Ttc7b Tetratricopeptide repeat domain 7B, Rattus norvegicus [A0A0G2JXJ6]

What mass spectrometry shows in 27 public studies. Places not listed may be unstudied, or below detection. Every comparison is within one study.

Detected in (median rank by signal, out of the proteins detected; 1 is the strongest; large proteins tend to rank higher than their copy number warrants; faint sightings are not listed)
• cerebellum molecular layer [rank 1200 of 5100 (1 study)]
• brain [rank 1700 of 6100 (2 studies, 1400 to 1900)]
• nucleus accumbens [rank 1900 of 5900 (2 studies, 1500 to 2200)]
• frontal cortex [rank 1900 of 5800 (2 studies, 1800 to 2100)]
• hippocampus [rank 1800 of 4600 (8 studies, middle half 1500 to 2000)]
• glomerulus [rank 2100 of 6200 (1 study)]
• cerebellar white matter [rank 1900 of 4900 (1 study)]
• medial prefrontal cortex [rank 2100 of 4500 (1 study)]
• neocortex [rank 1900 of 3300 (1 study)]
• INS-1E cells [rank 3500 of 10000 (1 study)]
• medial amygdala [rank 2400 of 4500 (1 study)]
• heart [rank 3100 of 6400 (3 studies, 2200 to 3100)]
• heart left ventricle [rank 2300 of 3400 (1 study)]
• kidney tubules [rank 3100 of 5900 (1 study)]
• left ventricle [rank 3200 of 5400 (1 study)]
• right ventricle [rank 3200 of 5300 (1 study)]
• left atrium [rank 3300 of 5600 (1 study)]
• right atrium [rank 3400 of 5700 (1 study)]
• neurointermediate lobe of pituitary [rank 3800 of 7000 (1 study)]
• kidney [rank 4400 of 7600 (2 studies, 4100 to 4800)]
• spinal cord [rank 4100 of 6700 (2 studies, 3800 to 4500)]

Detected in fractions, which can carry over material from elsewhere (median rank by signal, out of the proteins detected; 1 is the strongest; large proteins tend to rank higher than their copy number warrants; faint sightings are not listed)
• INS-1E cells, nucleus [rank 1400 of 9300 (1 study)]
• frontal cortex, synaptosomes [rank 1600 of 6700 (1 study)]
• INS-1E cells, membranes [rank 2500 of 9300 (1 study)]

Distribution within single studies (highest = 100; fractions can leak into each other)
• fractions of INS-1E cells: nucleus 100, membranes 32, whole 21, cytoplasm 5

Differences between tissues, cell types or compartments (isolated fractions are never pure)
• synaptic vesicle fraction vs synaptosome fraction [Rattus norvegicus brain]: 3-fold lower (n=3)
• cytoplasm vs total lysate [Rattus norvegicus INS-1E cells]: 5.4-fold lower (n=3)
• nucleus vs total lysate [Rattus norvegicus INS-1E cells]: 4.3-fold higher (n=3)

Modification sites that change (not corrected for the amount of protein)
• S364 phosphorylation (F1LUY5): aripiprazole vs untreated [differentiated rat L6 myotubes]: 27-fold lower (n=4)
• S368 phosphorylation (F1LUY5): hyperosmotic stress vs untreated [differentiated rat L6 myotubes]: 2.1-fold lower (n=3)
• S369 phosphorylation (F1LUY5): hyperosmotic stress vs untreated [differentiated rat L6 myotubes]: 1.8-fold lower (n=3)
• S417 phosphorylation (F1LUY5): hyperosmotic stress vs untreated [differentiated rat L6 myotubes]: 1.9-fold higher (n=3)
• S420 phosphorylation (F1LUY5): hyperosmotic stress vs untreated [differentiated rat L6 myotubes]: 2.1-fold higher (n=3)